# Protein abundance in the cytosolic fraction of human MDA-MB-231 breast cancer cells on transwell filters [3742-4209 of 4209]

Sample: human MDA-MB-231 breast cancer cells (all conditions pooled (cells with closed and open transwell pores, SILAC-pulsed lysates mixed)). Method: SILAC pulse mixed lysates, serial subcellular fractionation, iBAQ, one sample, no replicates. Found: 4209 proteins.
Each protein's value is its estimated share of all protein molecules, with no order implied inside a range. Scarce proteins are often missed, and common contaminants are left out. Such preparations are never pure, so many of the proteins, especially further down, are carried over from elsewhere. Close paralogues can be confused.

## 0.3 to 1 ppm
AARS2 [Q5JTZ9]: usual location: mitochondrion; ABCB7 [O75027]: usual location: mitochondrion; ABLIM1 [O14639]: usual location: cytoplasm and cytoskeleton; ABLIM3 [O94929]: usual location: cytoplasm; ACBD5 [Q5T8D3]: usual location: peroxisome; ACSL1 [P33121]: usual location: mitochondrion and peroxisome; ACSS1 [Q9NUB1]: usual location: mitochondrion; ACTBL2 [Q562R1]: usual location: cytoplasm and cytoskeleton; ADAM10 [O14672]: usual location: cell membrane and Golgi; ADAM8 [P78325]: usual location: membrane; ADAM9 [Q13443]: usual location: cell membrane and secreted; AFTPH [Q6ULP2]: usual location: cytoplasm and perinuclear region; AGK [Q53H12]: usual location: mitochondrion; AGPAT1 [Q99943]: usual location: endoplasmic reticulum; AGRN [O00468]: usual location: secreted and extracellular space; AGTPBP1 [Q9UPW5]: usual location: cytoplasm and cytosol; AHR [P35869]: usual location: cytoplasm and nucleus; AKAP1 [Q92667]: usual location: mitochondrion; AKAP8 [O43823]: usual location: nucleus and nucleolus.
AKAP9 [Q99996]: usual location: Golgi and cytoplasm; ANAPC1 [Q9H1A4]; ANK1 [P16157]: usual location: cytoplasm and cytoskeleton; ANK2 [Q01484]: usual location: cytoplasm and cytoskeleton; ANKRD50 [Q9ULJ7]: usual location: endosome; ANO10 [Q9NW15]: usual location: cell membrane; AP5M1 [Q9H0R1]: usual location: cytoplasm and cytosol; ARHGAP10 [A1A4S6]: usual location: cytoplasm and perinuclear region; ARHGAP32 [A7KAX9]: usual location: postsynaptic density and cell projection; ASAH1 [Q13510]: usual location: lysosome and secreted; ASCC3 [Q8N3C0]: usual location: nucleus and cytoplasm; ATG2B [Q96BY7]: usual location: preautophagosomal structure membrane and lipid droplet; ATP6V0A1 [Q93050]: usual location: cytoplasmic vesicle and clathrin-coated vesicle membrane; BACH1 [O14867]: usual location: nucleus; BLTP3A [Q6BDS2]: usual location: late endosome; BOD1L1 [Q8NFC6]: usual location: chromosome; BORCS6 [Q96GS4]: usual location: lysosome; BRD2 [P25440]: usual location: nucleus and chromosome; BSDC1 [Q9NW68].
BTAF1 [O14981]: usual location: nucleus; BTN2A1 [Q7KYR7]: usual location: membrane; BUB1B [O60566]: usual location: cytoplasm and nucleus; C6orf132 [Q5T0Z8]; C7orf25 [Q9BPX7]; CALCOCO1 [Q9P1Z2]: usual location: cytoplasm and nucleus; CAMSAP1 [Q5T5Y3]: usual location: cytoplasm and cytoskeleton; CARMIL1 [Q5VZK9]: usual location: cytoplasm and cytoskeleton; CCDC186 [Q7Z3E2]; CCNA2 [P20248]: usual location: nucleus and cytoplasm; CCNL2 [Q96S94]: usual location: nucleus and nucleoplasm; CCNYL1 [Q8N7R7]: usual location: cell membrane; CDC37L1 [Q7L3B6]: usual location: cytoplasm; CDC42EP1 [Q00587]: usual location: endomembrane system and cytoplasm; CDR2L [Q86X02]; CDYL [Q9Y232]: usual location: nucleus and chromosome; CEBPZ [Q03701]: usual location: nucleus; CENPB [P07199]: usual location: nucleus and chromosome; CEP250 [Q9BV73]: usual location: cytoplasm and perinuclear region.
CEPT1 [Q9Y6K0]: usual location: endoplasmic reticulum and nucleus; CHD1L [Q86WJ1]: usual location: nucleus and chromosome; CIAO3 [Q9H6Q4]; CIT [O14578]: usual location: cytoplasm; CLASRP [Q8N2M8]: usual location: nucleus; CLCC1 [Q96S66]: usual location: endoplasmic reticulum; CLCN7 [P51798]: usual location: lysosome; CLTCL1 [P53675]: usual location: cytoplasmic vesicle membrane and membrane; CNOT10 [Q9H9A5]: usual location: cytoplasm and nucleus; CNOT2 [Q9NZN8]: usual location: cytoplasm and nucleus; CNPY4 [Q8N129]: usual location: secreted; COA7 [Q96BR5]: usual location: mitochondrion; COG4 [Q9H9E3]: usual location: cytoplasm and cytosol; COQ8A [Q8NI60]: usual location: mitochondrion; COX15 [Q7KZN9]: usual location: mitochondrion; CPT1A [P50416]: usual location: mitochondrion; CPTP [Q5TA50]: usual location: cytoplasm and cytosol; CRTC1 [Q6UUV9]: usual location: cytoplasm and nucleus; CTDP1 [Q9Y5B0]: usual location: nucleus and cytoplasm.
CWC22 [Q9HCG8]: usual location: nucleus; CYP20A1 [Q6UW02]: usual location: membrane; DARS2 [Q6PI48]: usual location: mitochondrion; DDX54 [Q8TDD1]: usual location: nucleus and nucleolus; DDX55 [Q8NHQ9]: usual location: nucleus and nucleoplasm; DENND4C [Q5VZ89]: usual location: cytoplasmic vesicle membrane and cell membrane; DHRS7B [Q6IAN0]: usual location: endoplasmic reticulum; DHX57 [Q6P158]; DIMT1 [Q9UNQ2]: usual location: nucleus and nucleoplasm; DIS3L [Q8TF46]: usual location: cytoplasm; DNAH7 [Q8WXX0]: usual location: cytoplasm and cytoskeleton; DNAJA3 [Q96EY1]: usual location: mitochondrion and cytoplasm; DNAJC10 [Q8IXB1]: usual location: endoplasmic reticulum; DNAJC11 [Q9NVH1]: usual location: mitochondrion; DNTTIP1 [Q9H147]: usual location: nucleus; DOCK1 [Q14185]: usual location: cytoplasm and membrane; DOCK9 [Q9BZ29]: usual location: endomembrane system; DTX3L [Q8TDB6]: usual location: cytoplasm and nucleus; DYSF [O75923]: usual location: cell membrane and sarcolemma.
E7EPM0; ECD [O95905]: usual location: cytoplasm and nucleus; ECM1 [Q16610]: usual location: secreted and extracellular space; EDIL3 [O43854]: usual location: secreted; EIF2AK4 [Q9P2K8]: usual location: cytoplasm; EMC1 [Q8N766]: usual location: endoplasmic reticulum; ENPP1 [P22413]: usual location: cell membrane and basolateral cell membrane; ENPP4 [Q9Y6X5]: usual location: cell membrane; EOGT [Q5NDL2]: usual location: endoplasmic reticulum; ERBIN [Q96RT1]: usual location: cell junction and hemidesmosome; ERCC3 [P19447]: usual location: nucleus; ESF1 [Q9H501]: usual location: nucleus and nucleolus; ESS2 [Q96DF8]: usual location: nucleus; EVPL [Q92817]: usual location: cell junction and desmosome; FAHD1 [Q6P587]: usual location: mitochondrion and cytoplasm; FAM111A [Q96PZ2]: usual location: nucleus and chromosome; FARP1 [Q9Y4F1]: usual location: cell membrane and synapse; FBXO30 [Q8TB52]; FKBPL [Q9UIM3].
FNBP1L [Q5T0N5]: usual location: cytoplasm and cytoskeleton; FPGT [O14772]: usual location: cytoplasm; GAN [Q9H2C0]: usual location: cytoplasm and cytoskeleton; GAS6 [Q14393]: usual location: secreted; GFM1 [Q96RP9]: usual location: mitochondrion; GGA2 [Q9UJY4]: usual location: Golgi and endosome membrane; GGA3 [Q9NZ52]: usual location: Golgi and endosome membrane; GHDC [Q8N2G8]: usual location: endoplasmic reticulum and nucleus; GIGYF1 [O75420]; GNL2 [Q13823]: usual location: nucleus and nucleolus; GOLGB1 [Q14789]: usual location: Golgi; GOLM1 [Q8NBJ4]: usual location: Golgi; GRB10 [Q13322]: usual location: cytoplasm; GRN [P28799]: usual location: secreted and lysosome; GSPT2 [Q8IYD1]: usual location: cytoplasm; HAUS3 [Q68CZ6]: usual location: cytoplasm and cytoskeleton; HEATR1 [Q9H583]: usual location: nucleus and nucleolus; HEATR3 [Q7Z4Q2]; HEATR5B [Q9P2D3]: usual location: cytoplasm and perinuclear region.
HELZ2 [Q9BYK8]: usual location: cytoplasm; HLCS [P50747]: usual location: cytoplasm and mitochondrion; HMGCL [P35914]: usual location: mitochondrion and peroxisome; HS2ST1 [Q7LGA3]: usual location: Golgi; HSDL1 [Q3SXM5]: usual location: mitochondrion; IFT56 [A0AVF1]: usual location: cell projection and cilium; IFT74 [Q96LB3]: usual location: cell projection and cilium; INPP5K [Q9BT40]: usual location: endoplasmic reticulum and cytoplasm; INTS14 [Q96SY0]: usual location: nucleus; INTS7 [Q9NVH2]: usual location: nucleus and chromosome; IP6K1 [Q92551]: usual location: cytoplasm and nucleus; IQSEC2 [Q5JU85]: usual location: cytoplasm; IRF2BP1 [Q8IU81]: usual location: nucleus; ITGB5 [P18084]: usual location: cell membrane; ITM2B [Q9Y287]: usual location: Golgi and cell membrane; IWS1 [Q96ST2]: usual location: nucleus; JUP [P14923]: usual location: cell junction and adherens junction; KAT7 [O95251]: usual location: nucleus and chromosome; KBTBD2 [Q8IY47].
KDM3B [Q7LBC6]: usual location: nucleus; KHDC4 [Q7Z7F0]: usual location: nucleus and cytoplasm; KIF14 [Q15058]: usual location: nucleus and cytoplasm; KIF1C [O43896]: usual location: cytoplasm and cytoskeleton; KIF4A [O95239]: usual location: nucleus and cytoplasm; KIFAP3 [Q92845]; KNSTRN [Q9Y448]: usual location: nucleus and chromosome; LAS1L [Q9Y4W2]: usual location: nucleus and nucleolus; LCP1 [P13796]: usual location: cytoplasm and cytoskeleton; LEMD3 [Q9Y2U8]: usual location: nucleus; LGALSL [Q3ZCW2]; LIG4 [P49917]: usual location: nucleus; LIMK1 [P53667]: usual location: cytoplasm and nucleus; LMBRD2 [Q68DH5]: usual location: cell membrane; LPCAT2 [Q7L5N7]: usual location: endoplasmic reticulum and Golgi; LRRC1 [Q9BTT6]: usual location: cytoplasm and membrane; LRRC8A [Q8IWT6]: usual location: cell membrane and lysosome; LRRC8C [Q8TDW0]: usual location: cell membrane and endoplasmic reticulum; LRWD1 [Q9UFC0]: usual location: nucleus and chromosome.
MADD [Q8WXG6]: usual location: cell membrane and cytoplasm; MAP3K3 [Q99759]; MAP3K7 [O43318]: usual location: cytoplasm and cell membrane; MASTL [Q96GX5]: usual location: cytoplasm and cytoskeleton; MCAT [Q8IVS2]: usual location: mitochondrion; ME2 [P23368]: usual location: mitochondrion; MED15 [Q96RN5]: usual location: cytoplasm and nucleus; MFSD10 [Q14728]: usual location: nucleus and cell membrane; MIA2 [Q96PC5]: usual location: endoplasmic reticulum; MICAL2 [O94851]: usual location: nucleus and cytoplasm; MIOS [Q9NXC5]: usual location: lysosome; MLH1 [P40692]: usual location: nucleus and chromosome; MMUT [P22033]: usual location: mitochondrion and cytoplasm; MPDZ [O75970]: usual location: cell membrane and apical cell membrane; MPHOSPH8 [Q99549]: usual location: nucleus and chromosome; MRM1 [Q6IN84]: usual location: mitochondrion; MRPL1 [Q9BYD6]: usual location: mitochondrion; MRS2 [Q9HD23]: usual location: mitochondrion; MTCH1 [Q9NZJ7]: usual location: mitochondrion.
MTCL1 [Q9Y4B5]: usual location: lateral cell membrane and apical cell membrane; MTIF2 [P46199]: usual location: mitochondrion; MTM1 [Q13496]: usual location: cytoplasm and cell membrane; MTMR3 [Q13615]: usual location: cytoplasm and cytosol; MTOR [P42345]: usual location: lysosome and endoplasmic reticulum; MTR [Q99707]: usual location: cytoplasm; MYCBP2 [O75592]: usual location: nucleus and cell projection; MYO10 [Q9HD67]: usual location: cytoplasm and cytosol; N4BP1 [O75113]: usual location: cytoplasm and cytosol; NADK2 [Q4G0N4]: usual location: mitochondrion; NCBP3 [Q53F19]: usual location: nucleus and cytoplasm; NCOA7 [Q8NI08]: usual location: nucleus; NDEL1 [Q9GZM8]: usual location: cytoplasm and cytoskeleton; NDUFS1 [P28331]: usual location: mitochondrion; NDUFS2 [O75306]: usual location: mitochondrion; NFATC2IP [Q8NCF5]: usual location: nucleus and cytoplasm; NFX1 [Q12986]: usual location: nucleus; NHSL3 [Q9P206]; NLRP2 [Q9NX02]: usual location: cytoplasm.
NOA1 [Q8NC60]: usual location: mitochondrion; NOP14 [P78316]: usual location: nucleus and nucleolus; NPC1 [O15118]: usual location: late endosome membrane and lysosome; NUP133 [Q8WUM0]: usual location: nucleus and nuclear pore complex; NUP188 [Q5SRE5]: usual location: nucleus and nuclear pore complex; NUP37 [Q8NFH4]: usual location: chromosome and centromere; NUP58 [Q9BVL2]: usual location: nucleus and nuclear pore complex; OAS3 [Q9Y6K5]: usual location: cytoplasm and nucleus; ODR4 [Q5SWX8]: usual location: membrane; OTUD7B [Q6GQQ9]: usual location: cytoplasm and nucleus; PAF1 [Q8N7H5]: usual location: nucleus; PAK1IP1 [Q9NWT1]: usual location: nucleus and nucleolus; PALS2 [Q9NZW5]: usual location: membrane; PARP10 [Q53GL7]: usual location: nucleus and nucleolus; PDGFRB [P09619]: usual location: cell membrane and cytoplasmic vesicle; PDIA5 [Q14554]: usual location: endoplasmic reticulum; PDPR [Q8NCN5]: usual location: mitochondrion; PHKA1 [P46020]: usual location: cell membrane; PHKG2 [P15735].
PIK3C2A [O00443]: usual location: cell membrane and cytoplasmic vesicle; PIK3CA [P42336]; PLA2G4B/JMJD7 [P0C869]: usual location: cytoplasm and cytosol; PLD2 [O14939]: usual location: cell membrane; PLXNB2 [O15031]: usual location: cell membrane; PMPCA [Q10713]: usual location: mitochondrion; PNPLA6 [Q8IY17]: usual location: endoplasmic reticulum; POLA1 [P09884]: usual location: nucleus and cytoplasm; PPL [O60437]: usual location: cell junction and desmosome; PPP2R3A [Q06190]; PPP6R2 [O75170]: usual location: cytoplasm; PRAG1 [Q86YV5]: usual location: cytoplasm and cell junction; PRC1 [O43663]: usual location: nucleus and cytoplasm; PRKAR1B [P31321]: usual location: cell membrane; PTCD1 [O75127]: usual location: mitochondrion; PTPN2 [P17706]: usual location: endoplasmic reticulum and nucleus; PTPN9 [P43378]: usual location: cytoplasm; PTPRE [P23469]: usual location: cell membrane and cytoplasm; PUM2 [Q8TB72]: usual location: cytoplasm and cytoplasmic granule.
RALGAPB [Q86X10]; RAPGEF1 [Q13905]: usual location: early endosome; RAPGEF6 [Q8TEU7]: usual location: cytoplasm and cell membrane; RASAL2 [Q9UJF2]; RBFOX2 [O43251]: usual location: nucleus and cytoplasm; RBL1 [P28749]: usual location: nucleus; RBM12B [Q8IXT5]; RBM34 [P42696]: usual location: nucleus and nucleolus; RBM5 [P52756]: usual location: nucleus; RCL1 [Q9Y2P8]: usual location: nucleus and nucleolus; REEP6 [Q96HR9]: usual location: endoplasmic reticulum and cytoplasmic vesicle; RELCH [Q9P260]: usual location: recycling endosome and Golgi; REXO4 [Q9GZR2]: usual location: nucleus and nucleolus; RFC1 [P35251]: usual location: nucleus; RHOT2 [Q8IXI1]: usual location: mitochondrion; RHPN2/RHPN2P1 [Q8IUC4]: usual location: cytoplasm and perinuclear region; RIOK3 [O14730]: usual location: cytoplasm; RNF40 [O75150]: usual location: nucleus; RPS6KB2 [Q9UBS0]: usual location: cytoplasm and nucleus.
RPTOR [Q8N122]: usual location: lysosome and cytoplasm; RRP15 [Q9Y3B9]; RTKN [Q9BST9]; RXRB [P28702]: usual location: nucleus and cytoplasm; SAR1B [Q9Y6B6]: usual location: endoplasmic reticulum and Golgi; SCAF1 [Q9H7N4]: usual location: nucleus; SCAF8 [Q9UPN6]: usual location: nucleus; SCCPDH [Q8NBX0]; SCYL2 [Q6P3W7]: usual location: cytoplasmic vesicle and clathrin-coated vesicle; SEMA7A [O75326]: usual location: cell membrane; SENP2 [Q9HC62]: usual location: nucleus and nuclear pore complex; SFSWAP [Q12872]: usual location: nucleus; SFXN4 [Q6P4A7]: usual location: mitochondrion; SH3BP4 [Q9P0V3]: usual location: membrane and clathrin-coated pit; SH3RF3 [Q8TEJ3]; SIK3 [Q9Y2K2]: usual location: cytoplasm; SIN3A [Q96ST3]: usual location: nucleus and nucleolus; SIPA1 [Q96FS4]: usual location: nucleus and cytoplasm; SIRT6 [Q8N6T7]: usual location: nucleus and chromosome.
SLC12A9 [Q9BXP2]: usual location: cell membrane and lysosome; SLC9A7 [Q96T83]: usual location: Golgi and recycling endosome membrane; SLMAP [Q14BN4]: usual location: cell membrane and sarcolemma; SMG1 [Q96Q15]: usual location: nucleus and cytoplasm; SPAG1 [Q07617]: usual location: cytoplasm and dynein axonemal particle; SPECC1 [Q5M775]: usual location: nucleus and membrane; SPECC1L [Q69YQ0]: usual location: cytoplasm and cytoskeleton; SPEN [Q96T58]: usual location: nucleus; SPTBN2 [O15020]: usual location: cytoplasm and cytoskeleton; SRGAP1 [Q7Z6B7]; STAT5A [P42229]: usual location: cytoplasm and nucleus; STK11 [Q15831]: usual location: nucleus and cytoplasm; STX18 [Q9P2W9]: usual location: endoplasmic reticulum and Golgi; STXBP3 [O00186]: usual location: cytoplasm and cytosol; TAB3 [Q8N5C8]; TAF5 [Q15542]: usual location: nucleus; TAF9 [Q16594]: usual location: nucleus; TANC1 [Q9C0D5]: usual location: postsynaptic density; TANGO6 [Q9C0B7]: usual location: membrane.
TAOK1 [Q7L7X3]: usual location: cytoplasm; TAP2 [Q03519]: usual location: endoplasmic reticulum; TBC1D10A [Q9BXI6]: usual location: cell projection and microvillus; TBC1D2B [Q9UPU7]: usual location: early endosome; TBC1D5 [Q92609]: usual location: endosome membrane and cytoplasmic vesicle; TBCEL [Q5QJ74]: usual location: cytoplasm and cytoskeleton; TBK1 [Q9UHD2]: usual location: cytoplasm; TBP/TBPL2 [P20226]: usual location: nucleus; TCEA3 [O75764]: usual location: nucleus; TCP11L1 [Q9NUJ3]; TDRP [Q86YL5]: usual location: nucleus and cytoplasm; TFIP11 [Q9UBB9]: usual location: cytoplasm and nucleus; THADA [Q6YHU6]; THEM6 [Q8WUY1]: usual location: secreted; TMEM214 [Q6NUQ4]: usual location: endoplasmic reticulum; TMTC3 [Q6ZXV5]: usual location: membrane and endoplasmic reticulum; TOR1A [O14656]: usual location: endoplasmic reticulum and nucleus; TPBG [Q13641]: usual location: cell membrane; TRAPPC11 [Q7Z392]: usual location: Golgi.
TRIM32 [Q13049]: usual location: cytoplasm and mitochondrion; TRIOBP [Q9H2D6]: usual location: nucleus and cytoplasm; TRIT1 [Q9H3H1]: usual location: mitochondrion and cytoplasm; TRMT13 [Q9NUP7]; TRUB1 [Q8WWH5]: usual location: nucleus and cytoplasm; TSC2 [P49815]: usual location: lysosome and cytoplasm; TUBGCP6 [Q96RT7]: usual location: cytoplasm and cytoskeleton; UBR5 [O95071]: usual location: nucleus and cytoplasm; UHRF1 [Q96T88]: usual location: nucleus; UQCC1 [Q9NVA1]: usual location: mitochondrion and cytoplasmic vesicle; URGCP [Q8TCY9]: usual location: cytoplasm and nucleus; USP16 [Q9Y5T5]: usual location: nucleus and cytoplasm; USP25 [Q9UHP3]: usual location: cytoplasm and nucleus; USP32/USP6 [Q8NFA0]: usual location: Golgi; USP8 [P40818]: usual location: cytoplasm and nucleus; UTP25 [Q68CQ4]: usual location: nucleus and nucleolus; UTP3 [Q9NQZ2]: usual location: nucleus and nucleolus; UVRAG [Q9P2Y5]: usual location: late endosome and lysosome; VPS11 [Q9H270]: usual location: endosome and late endosome membrane.
VPS13C [Q709C8]: usual location: mitochondrion and lipid droplet; VPS50 [Q96JG6]: usual location: recycling endosome and membrane; WASHC2C [Q9Y4E1]: usual location: early endosome membrane and cell membrane; WASHC5 [Q12768]: usual location: cytoplasm and cytosol; WDR3 [Q9UNX4]: usual location: nucleus and nucleolus; WDR36 [Q8NI36]: usual location: nucleus and nucleolus; WIPF1 [O43516]: usual location: cytoplasmic vesicle and cytoplasm; WRNIP1 [Q96S55]: usual location: nucleus and cytoplasm; WWC1 [Q8IX03]: usual location: cytoplasm and perinuclear region; WWC3 [Q9ULE0]: usual location: cytoplasm and cytosol; XPO6 [Q96QU8]: usual location: nucleus and cytoplasm; XRN1 [Q8IZH2]: usual location: cytoplasm; YTHDC2 [Q9H6S0]: usual location: cytoplasm and perinuclear region; YY1/ZFP42 [P25490]: usual location: nucleus; ZER1 [Q7Z7L7]; ZFYVE16 [Q7Z3T8]: usual location: cytoplasm and early endosome membrane; ZFYVE28 [Q9HCC9]: usual location: cytoplasm and cytosol; ZNF407 [Q9C0G0]: usual location: nucleus; ZZEF1 [O43149].

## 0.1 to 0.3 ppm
ABCC1 [P33527]: usual location: cell membrane and basolateral cell membrane; ABTB2 [Q8N961]; AKAP10 [O43572]: usual location: mitochondrion and membrane; ANAPC2 [Q9UJX6]; ANKIB1 [Q9P2G1]; AP4B1 [Q9Y6B7]: usual location: Golgi; ARHGEF11 [O15085]: usual location: cytoplasm and membrane; ARHGEF17 [Q96PE2]; ARHGEF40 [Q8TER5]: usual location: cytoplasm; ATM [Q13315]: usual location: nucleus and cytoplasmic vesicle; BLTP3B [A0JNW5]: usual location: cytoplasm and cytosol; BMP2K [Q9NSY1]: usual location: nucleus; CAMSAP2 [Q08AD1]: usual location: cytoplasm and cytoskeleton; CEP350 [Q5VT06]: usual location: cytoplasm and cytoskeleton; CFAP54 [Q96N23]: usual location: cytoplasm and cytoskeleton; CLCN3 [P51790]: usual location: early endosome membrane and late endosome membrane; COIL [P38432]: usual location: nucleus and cajal body; COL12A1 [Q99715]: usual location: secreted and extracellular space; CUX1 [P39880]: usual location: nucleus; E7EVD7; EDRF1 [Q3B7T1]: usual location: nucleus; EHMT2 [Q96KQ7]: usual location: nucleus and chromosome.
EPHA5/EPHA3 [P54756]: usual location: cell membrane and cell projection; FBH1 [Q8NFZ0]: usual location: nucleus and chromosome; FER [P16591]: usual location: cytoplasm and cytoskeleton; FMNL3 [Q8IVF7]: usual location: cytoplasm and cell membrane; FNDC3B [Q53EP0]: usual location: membrane; GAK [O14976]: usual location: cytoplasm and perinuclear region; GPATCH8 [Q9UKJ3]; GTF2H1 [P32780]: usual location: nucleus; HEATR5A [Q86XA9]; HECTD4 [Q9Y4D8]: usual location: membrane; HOOK2 [Q96ED9]: usual location: cytoplasm and cytoskeleton; HSPG2 [P98160]: usual location: secreted and extracellular space; IL6ST [P40189]: usual location: cell membrane and secreted; IRAK1 [P51617]: usual location: cytoplasm and nucleus; KDM5C/KDM5D [P41229]: usual location: nucleus; KNL1 [Q8NG31]: usual location: nucleus and chromosome; LAMB3 [Q13751]: usual location: secreted and extracellular space; LRP1 [Q07954]: usual location: cell membrane and membrane; MIA3 [Q5JRA6]: usual location: endoplasmic reticulum; MIER1 [Q8N108]: usual location: nucleus and cytoplasm; MINK1/TNIK [Q8N4C8]: usual location: cytoplasm and postsynaptic density; MON2 [Q7Z3U7]: usual location: early endosome membrane.
MROH1 [Q8NDA8]: usual location: lysosome; MTA1 [Q13330]: usual location: nucleus and cytoplasm; MYO5A [Q9Y4I1]; NBEAL1 [Q6ZS30]; NBEAL2 [Q6ZNJ1]: usual location: endoplasmic reticulum; NCOA3 [Q9Y6Q9]: usual location: cytoplasm and nucleus; NOTCH2 [Q04721]: usual location: cell membrane and nucleus; NSD1 [Q96L73]: usual location: nucleus and chromosome; OSBPL6 [Q9BZF3]: usual location: cytoplasm and cytosol; PARN [O95453]: usual location: nucleus and cytoplasm; PHLDB1 [Q86UU1]; PI4K2B [Q8TCG2]: usual location: cytoplasm and cytosol; PI4KA [P42356]: usual location: cytoplasm and cell membrane; PIBF1 [Q8WXW3]: usual location: cytoplasm and cytoskeleton; PKP2 [Q99959]: usual location: nucleus and cell junction; PLAT [P00750]: usual location: secreted and extracellular space; PLXNA1 [Q9UIW2]: usual location: cell membrane; PSD3 [Q9NYI0]: usual location: cell membrane and cell projection; QSOX1 [O00391]: usual location: Golgi and secreted; R3HCC1L [Q7Z5L2]; RALGAPA1 [Q6GYQ0]: usual location: cytoplasm and nucleus; RC3H1/RC3H2 [Q5TC82]: usual location: cytoplasm and p-body.
RGL2 [O15211]; RPS6KC1 [Q96S38]: usual location: cytoplasm and membrane; SBNO1 [A3KN83]: usual location: nucleus; SEMG1 [P04279]: usual location: secreted; SETX [Q7Z333]: usual location: nucleus and nucleoplasm; SH3BP1 [Q9Y3L3]: usual location: cell projection and cell junction; SH3PXD2A [Q5TCZ1]: usual location: cytoplasm and cell projection; SHROOM3 [Q8TF72]: usual location: cell junction and adherens junction; SLC44A1 [Q8WWI5]: usual location: cell membrane and mitochondrion; SMYD4 [Q8IYR2]: usual location: nucleus and cytoplasm; SPAST [Q9UBP0]: usual location: membrane and endoplasmic reticulum; SSH2 [Q76I76]: usual location: cytoplasm and cytoskeleton; SYNE2 [Q8WXH0]: usual location: nucleus and sarcoplasmic reticulum membrane; SYNJ1 [O43426]: usual location: cytoplasm and perinuclear region; TANC2 [Q9HCD6]: usual location: cell projection and dendritic spine; TASOR [Q9UK61]: usual location: nucleus and chromosome; THNSL1 [Q8IYQ7]; THOC5 [Q13769]: usual location: nucleus and cytoplasm; TRIM24 [O15164]: usual location: nucleus and cytoplasm; TTF2 [Q9UNY4]: usual location: cytoplasm and nucleus; WDFY3 [Q8IZQ1]: usual location: nucleus and cytoplasm; WWC2 [Q6AWC2]: usual location: cytoplasm and cytosol.
ZBTB38 [Q8NAP3]: usual location: nucleus and chromosome; ZMYM2 [Q9UBW7]: usual location: nucleus; ZNF330 [Q9Y3S2]: usual location: nucleus and nucleolus; ZNF646 [O15015]: usual location: nucleus; ZNFX1 [Q9P2E3]: usual location: mitochondrion and cytoplasm.

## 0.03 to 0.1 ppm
DNAH17 [Q9UFH2]: usual location: cytoplasm and cytoskeleton; HERC1 [Q15751]: usual location: membrane and cytoplasm; HERC2 [O95714]: usual location: cytoplasm and cytoskeleton; IFT172 [Q9UG01]: usual location: cell projection and cilium; KMT2D [O14686]: usual location: nucleus; LAMA5 [O15230]: usual location: secreted and extracellular space; MARF1 [Q9Y4F3]: usual location: peroxisome; MED14 [O60244]: usual location: nucleus; MST1R [Q04912]: usual location: membrane; NAV1 [Q8NEY1]: usual location: cytoplasm and cytoskeleton; NUP210 [Q8TEM1]: usual location: nucleus and nuclear pore complex; VIRMA [Q69YN4]: usual location: nucleus and nucleoplasm; VPS39 [Q96JC1]: usual location: cytoplasm and lysosome; VPS8 [Q8N3P4]: usual location: early endosome.